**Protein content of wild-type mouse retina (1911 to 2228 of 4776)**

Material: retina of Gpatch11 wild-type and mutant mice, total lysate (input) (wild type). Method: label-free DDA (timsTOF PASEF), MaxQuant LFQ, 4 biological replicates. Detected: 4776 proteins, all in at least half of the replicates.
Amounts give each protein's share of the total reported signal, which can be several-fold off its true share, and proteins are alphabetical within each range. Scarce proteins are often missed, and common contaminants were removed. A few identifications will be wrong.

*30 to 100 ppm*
  Abcd3 ATP-binding cassette sub-family D member 3
  Abce1 ATP-binding cassette sub-family E member 1
  Abi1 Abl interactor 1
  Acadsb Short/branched chain specific acyl-CoA dehydrogenase, mitochondrial
  Acot11 Acyl-coenzyme A thioesterase 11
  Actr10 Actin-related protein 10
  Adgrv1 Adhesion G-protein coupled receptor V1
  Adk Adenosine kinase
  Adnp Activity-dependent neuroprotector homeobox protein
  Adrm1 Proteasomal ubiquitin receptor ADRM1
  Afdn Afadin
  Agap1 Arf-GAP with GTPase, ANK repeat and PH domain-containing protein 1
  Agk Acylglycerol kinase, mitochondrial
  Akr1b10 aldose reductase
  Aldh1l1 Cytosolic 10-formyltetrahydrofolate dehydrogenase
  Alkbh5 RNA demethylase ALKBH5
  Ap1s2 AP-1 complex subunit sigma-2
  Apip Methylthioribulose-1-phosphate dehydratase
  Apoa1 Apolipoprotein A-I
  Arfgap1 ADP-ribosylation factor GTPase-activating protein 1
  Arfip2 Arfaptin-2
  Arid2 AT-rich interactive domain-containing protein 2
  Arr3 Arrestin-C
  Arvcf Splicing regulator ARVCF
  Atad2b ATPase family, AAA domain containing 2B
  Atad3a ATPase family AAA domain-containing protein 3A
  Atg3 Ubiquitin-like-conjugating enzyme ATG3
  Atp2b3 Calcium-transporting ATPase
  Atp2b4 Plasma membrane calcium-transporting ATPase 4
  Bax Apoptosis regulator BAX
  Bphl Serine hydrolase BPHL
  Brd3 Bromodomain-containing protein 3
  Bud31 Protein BUD31 homolog
  Caskin1 Caskin-1
  Casp8ap2 CASP8-associated protein 2
  Ccdc126 Coiled-coil domain-containing protein 126
  Cds1 Phosphatidate cytidylyltransferase 1
  Celf1 CUGBP Elav-like family member 1
  Cggbp1 CGG triplet repeat-binding protein 1
  Cherp Calcium homeostasis endoplasmic reticulum protein
  Chmp5 Charged multivesicular body protein 5
  Cln6 Ceroid-lipofuscinosis, neuronal 6
  Clu Clusterin
  Cngb1 Cyclic nucleotide-gated channel beta-1
  Coa7 Cytochrome c oxidase assembly factor 7
  Coasy Bifunctional coenzyme A synthase
  Comt Catechol O-methyltransferase
  Copg1 Coatomer subunit gamma-1
  Copz1 Coatomer subunit zeta-1
  Cox4i2 Cytochrome c oxidase subunit 4 isoform 2, mitochondrial
  Cspg5 Chondroitin sulfate proteoglycan 5
  Cstf3 Cleavage stimulation factor subunit 3
  Ctcf Transcriptional repressor CTCF
  Cth Cystathionine gamma-lyase
  Cul1 Cullin-1
  Cul4a Cullin-4A
  Cul4b Cullin-4B
  Cutc Copper homeostasis protein cutC homolog
  Dctn6 Dynactin subunit 6
  Dhrs1 Dehydrogenase/reductase SDR family member 1
  Dhrs7 Dehydrogenase/reductase SDR family member 7
  Dip2b Disco-interacting protein 2 homolog B
  Diras1 GTP-binding protein Di-Ras1
  Dnajb2 DnaJ homolog subfamily B member 2
  Dnajc11 DnaJ homolog subfamily C member 11
  Dnajc28 DnaJ homolog subfamily C member 28
  Dnajc7 DnaJ homolog subfamily C member 7
  Dpf3 Zinc finger protein DPF3
  Drg1 Developmentally-regulated GTP-binding protein 1
  Drg2 Developmentally-regulated GTP-binding protein 2
  Dtd2 D-aminoacyl-tRNA deacylase 2
  Dtnb Dystrobrevin beta
  Edc4 Enhancer of mRNA-decapping protein 4
  Ehd4 EH domain-containing protein 4
  Eif2b5 Translation initiation factor eIF2B subunit epsilon
  Eif3k Eukaryotic translation initiation factor 3 subunit K
  Eif4b Eukaryotic translation initiation factor 4B
  Eif4g2 Eukaryotic translation initiation factor 4 gamma 2
  Eif4g3 Eukaryotic translation initiation factor 4 gamma 3
  Eif6 Eukaryotic translation initiation factor 6
  Emc2 ER membrane protein complex subunit 2
  Emc8 ER membrane protein complex subunit 8
  Eml5/Eml6 Echinoderm microtubule-associated protein-like 5
  Endod1 Endonuclease domain-containing 1 protein
  Entpd2 Ectonucleoside triphosphate diphosphohydrolase 2
  Eps15l1 Epidermal growth factor receptor substrate 15-like 1
  Erg28 Ergosterol biosynthetic protein 28 homolog
  Exoc2 Exocyst complex component 2
  Exosc9 Exosome complex component RRP45
  Faim Fas apoptotic inhibitory molecule 1
  Flna Filamin-A
  Fto Alpha-ketoglutarate-dependent dioxygenase FTO
  Fxr1 RNA-binding protein FXR1
  Fxyd6 FXYD domain-containing ion transport regulator 6
  Fyco1 FYVE and coiled-coil domain-containing protein 1
  Gabbr1 Gamma-aminobutyric acid type B receptor subunit 1
  Gabra1 Gamma-aminobutyric acid receptor subunit alpha-1
  Gabrb3 Gamma-aminobutyric acid receptor subunit beta-3
  Gad2 Glutamate decarboxylase 2
  Galk2 N-acetylgalactosamine kinase
  Gart Trifunctional purine biosynthetic protein adenosine-3
  Gatad2a Transcriptional repressor p66 alpha
  Gk Glycerol kinase
  Glmn Glomulin
  Glrx5 Glutaredoxin-related protein 5, mitochondrial
  Gnai1 Guanine nucleotide-binding protein G(i) subunit alpha-1
  Gnpda1 Glucosamine-6-phosphate deaminase 1
  Golt1b Vesicle transport protein GOT1B
  Gprin1 G protein-regulated inducer of neurite outgrowth 1
  Grb2 Growth factor receptor-bound protein 2
  Gria2 Glutamate receptor 2
  Gripap1 GRIP1 associated protein 1
  Grpel1 GrpE protein homolog 1, mitochondrial
  Hacd2 Very-long-chain (3R)-3-hydroxyacyl-CoA dehydratase 2
  Hibch 3-hydroxyisobutyryl-CoA hydrolase, mitochondrial
  Hmox2 Heme oxygenase 2
  Hras GTPase HRas
  Idi1 Isopentenyl-diphosphate Delta-isomerase 1
  Iglon5 IgLON family member 5
  Impact Protein IMPACT
  Iqgap1 Ras GTPase-activating-like protein IQGAP1
  Isca2 Iron-sulfur cluster assembly 2 homolog, mitochondrial
  Itgav Integrin alpha-V
  Itsn1 Intersectin-1
  Kdelr1 ER lumen protein-retaining receptor 1
  Kdm1a Lysine-specific histone demethylase 1A
  Kdm3b Lysine-specific demethylase 3B
  Kdsr 3-ketodihydrosphingosine reductase
  Kif1a Kinesin-like protein KIF1A
  Lamp2 Lysosome-associated membrane glycoprotein 2
  Larp1 La-related protein 1
  Lcmt1 Leucine carboxyl methyltransferase 1
  Lman2 Vesicular integral-membrane protein VIP36
  Lman2l VIP36-like protein
  Lrrc57 Leucine-rich repeat-containing protein 57
  Lsm12 Protein LSM12
  Luc7l Putative RNA-binding protein Luc7-like 1
  Mab21l1/Mab21l2 Putative nucleotidyltransferase MAB21L1
  Map2k2 Dual specificity mitogen-activated protein kinase kinase 2
  Map2k4 Dual specificity mitogen-activated protein kinase kinase 4
  Map2k6 Dual specificity mitogen-activated protein kinase kinase 6
  Mapk8ip3 C-Jun-amino-terminal kinase-interacting protein 3
  Mcrip1 Mapk-regulated corepressor-interacting protein 1
  Mcu Calcium uniporter protein, mitochondrial
  Mdp1 Magnesium-dependent phosphatase 1
  Mfn2 Mitofusin-2
  Mlec Malectin
  Mlf2 Myeloid leukemia factor 2
  Mob1a/Mob1b MOB kinase activator 1A
  Mocs3 Adenylyltransferase and sulfurtransferase MOCS3
  Mogs Mannosyl-oligosaccharide glucosidase
  Mras Ras-related protein M-Ras
  Mta1 Metastasis-associated protein MTA1
  Mtarc2 Mitochondrial amidoxime reducing component 2
  Mtfp1 Mitochondrial fission process protein 1
  Mthfd1 C-1-tetrahydrofolate synthase, cytoplasmic
  Mtor Serine/threonine-protein kinase mTOR
  Mydgf Myeloid-derived growth factor
  Myh14 Myosin-14
  Myo1b Unconventional myosin-Ib
  Myof Myoferlin
  Nagk N-acetyl-D-glucosamine kinase
  Ncbp3 Nuclear cap-binding protein subunit 3
  Ncln BOS complex subunit NCLN
  Nedd8 Ubiquitin-like protein NEDD8
  Nfu1 NFU1 iron-sulfur cluster scaffold homolog, mitochondrial
  Nfyb Nuclear transcription factor Y subunit beta
  Nid1 Nidogen-1
  Nlgn3 Neuroligin-3
  Nme3 Nucleoside diphosphate kinase 3
  Nmral1 NmrA-like family domain-containing protein 1
  Nop10 H/ACA ribonucleoprotein complex subunit 3
  Nop16 Nucleolar protein 16
  Npepl1 Probable aminopeptidase NPEPL1
  Nploc4 Nuclear protein localization protein 4 homolog
  Nrdc Nardilysin
  Nucb1 Nucleobindin-1
  Nudt14 Uridine diphosphate glucose pyrophosphatase NUDT14
  Nup205 Nucleoporin 205
  Nup210 Nuclear pore membrane glycoprotein 210
  Nup214 Nuclear pore complex protein Nup214
  Nup98 Nuclear pore complex protein Nup98-Nup96
  Oga Protein O-GlcNAcase
  Ogfr Opioid growth factor receptor
  Opa3 Optic atrophy 3 protein homolog
  Opn1mw Medium-wave-sensitive opsin 1
  Ormdl3 ORM1-like protein 3
  Oxsr1 Serine/threonine-protein kinase OSR1
  Pak3 Serine/threonine-protein kinase PAK 3
  Pbdc1 Protein PBDC1
  Pcid2 PCI domain-containing protein 2
  Pclo Protein piccolo
  Pcyt1a Choline-phosphate cytidylyltransferase A
  Pdcl Phosducin-like protein
  Pde12 2',5'-phosphodiesterase 12
  Pgm2 Phosphopentomutase
  Pgm3 Phosphoacetylglucosamine mutase
  Pgrmc2 Membrane-associated progesterone receptor component 2
  Phax Phosphorylated adapter RNA export protein
  Phc2 Polyhomeotic-like protein 2
  Phf2 Lysine-specific demethylase PHF2
  Phf5a PHD finger-like domain-containing protein 5A
  Pi4ka Phosphatidylinositol 4-kinase alpha
  Picalm Phosphatidylinositol-binding clathrin assembly protein
  Pip4p1 Type 1 phosphatidylinositol 4,5-bisphosphate 4-phosphatase
  Pip5k1c Phosphatidylinositol 4-phosphate 5-kinase type-1 gamma
  Pithd1 PITH domain-containing protein 1
  Plch2 1-phosphatidylinositol 4,5-bisphosphate phosphodiesterase eta-2
  Plec Plectin
  Plpp3 Phospholipid phosphatase 3
  Pogz Pogo transposable element with ZNF domain
  Poldip3 Polymerase delta-interacting protein 3
  Polr2b DNA-directed RNA polymerase II subunit RPB2
  Polr2e DNA-directed RNA polymerases I, II, and III subunit RPABC1
  Polr2h DNA-directed RNA polymerases I, II, and III subunit RPABC3
  Ppfia2 Liprin-alpha-2
  Ppih Peptidyl-prolyl cis-trans isomerase H
  Ppp3cc Serine/threonine-protein phosphatase 2B catalytic subunit gamma isoform
  Ppp6r3 Serine/threonine-protein phosphatase 6 regulatory subunit 3
  Prp4k Serine/threonine-protein kinase PRP4 homolog
  Prpf38a Pre-mRNA-splicing factor 38A
  Prpf38b Pre-mRNA-splicing factor 38B
  Prpf4 U4/U6 small nuclear ribonucleoprotein Prp4
  Prpf6 Pre-mRNA-processing factor 6
  Psph Phosphoserine phosphatase
  Ptgr2 Prostaglandin reductase 2
  Ptgr3 Prostaglandin reductase-3
  Ptrh2 Peptidyl-tRNA hydrolase 2, mitochondrial
  Pycr2 Pyrroline-5-carboxylate reductase 2
  Rad23a UV excision repair protein RAD23 homolog A
  Rbm22 Pre-mRNA-splicing factor RBM22
  Rbm26 RNA-binding protein 26
  Rdh8 Retinol dehydrogenase
  Rhob Rho-related GTP-binding protein RhoB
  Rhot2 Mitochondrial Rho GTPase 2
  Ric8b Chaperone Ric-8B
  Rimoc1 RAB7A-interacting MON1-CCZ1 complex subunit 1
  Rnpep Aminopeptidase B
  Rogdi Protein rogdi homolog
  Rorb Nuclear receptor ROR-beta
  Rpa1 Replication protein A 70 kDa DNA-binding subunit
  Rps27l Small ribosomal subunit protein eS27-like
  Rps6ka3 Ribosomal protein S6 kinase alpha-3
  Sart1 U4/U6.U5 tri-snRNP-associated protein 1
  Sbds Ribosome maturation protein SBDS
  Scn7a Sodium channel protein type 7 subunit alpha
  Sdr39u1 Epimerase family protein SDR39U1
  Selenof Selenoprotein F
  Setd7 Histone-lysine N-methyltransferase SETD7
  Sf3b5 Splicing factor 3B subunit 5
  Sh3glb2 Endophilin-B2
  Sipa1l3 Signal-induced proliferation-associated 1-like protein 3
  Slc16a3 Monocarboxylate transporter 4
  Slc24a4 Sodium/potassium/calcium exchanger 4
  Slc25a20 Mitochondrial carnitine/acylcarnitine carrier protein
  Sltm SAFB-like transcription modulator
  Snap47 Synaptosomal-associated protein 47
  Snca Alpha-synuclein
  Sptb Spectrin beta chain, erythrocytic
  Ssbp1 Single-stranded DNA-binding protein, mitochondrial
  Ssbp2 Single-stranded DNA-binding protein 2
  Ssr1 Translocon-associated protein subunit alpha
  Ssu72 RNA polymerase II subunit A C-terminal domain phosphatase SSU72
  Stk39 STE20/SPS1-related proline-alanine-rich protein kinase
  Stoml2 Stomatin-like protein 2, mitochondrial
  Stt3b Dolichyl-diphosphooligosaccharide--protein glycosyltransferase subunit STT3B
  Stx1a Syntaxin-1A
  Stx7 Syntaxin-7
  Stxbp5 Syntaxin-binding protein 5
  Supt6h Transcription elongation factor SPT6
  Syne1 Nesprin-1
  Taf15 TATA-binding protein-associated factor 2N
  Tagln2 Transgelin-2
  Tamm41 Phosphatidate cytidylyltransferase, mitochondrial
  Tbc1d24 TBC1 domain family member 24
  Tbcb Tubulin-folding cofactor B
  Tdrd7 Tudor domain-containing protein 7
  Tfrc Transferrin receptor protein 1
  Them4 Acyl-coenzyme A thioesterase THEM4
  Thoc3 THO complex subunit 3
  Tmem30a Cell cycle control protein 50A
  Tor1aip1 Torsin-1A-interacting protein 1
  Tpp2 Tripeptidyl-peptidase 2
  Trappc5 Trafficking protein particle complex subunit 5
  Trip12 E3 ubiquitin-protein ligase TRIP12
  Trir Telomerase RNA component interacting RNase
  Tubgcp2 Gamma-tubulin complex component 2
  Txn2 Thioredoxin, mitochondrial
  Uap1 UDP-N-acetylhexosamine pyrophosphorylase
  Ube2o (E3-independent) E2 ubiquitin-conjugating enzyme UBE2O
  Ubfd1 Ubiquitin domain-containing protein UBFD1
  Ubl4a Ubiquitin-like protein 4A
  Ubr4 E3 ubiquitin-protein ligase UBR4
  Uchl5 Ubiquitin carboxyl-terminal hydrolase isozyme L5
  Ufc1 Ubiquitin-fold modifier-conjugating enzyme 1
  Ufm1 Ubiquitin-fold modifier 1
  Ugp2 UTP--glucose-1-phosphate uridylyltransferase
  Uqcc1 Ubiquinol-cytochrome c reductase complex assembly factor 1
  Uqcc2 Ubiquinol-cytochrome c reductase complex assembly factor 2
  Usp9x Ubiquitin carboxyl-terminal hydrolase 9X
  Vezf1 Vascular endothelial zinc finger 1
  Vkorc1l1 Vitamin K epoxide reductase complex subunit 1-like protein 1
  Vma22 Vacuolar ATPase assembly protein VMA22
  Vps25 Vacuolar protein-sorting-associated protein 25
  Vps26a Vacuolar protein sorting-associated protein 26A
  Vrk3 Serine/threonine-protein kinase VRK3
  Vsx2 Visual system homeobox 2
  Wdr37 WD repeat-containing protein 37
  Wdr47 WD repeat-containing protein 47
  Wdr82 WD repeat-containing protein 82
  Xpo7 Exportin-7
  Ylpm1 YLP motif-containing protein 1
  Yy1 Transcriptional repressor protein YY1
  Zfp593os Zfp593 opposite strand
  Zmat2 Zinc finger matrin-type protein 2
  Zmpste24 CAAX prenyl protease 1 homolog
  Znf22 Zinc finger protein 22
  Znf787 Zinc finger protein 787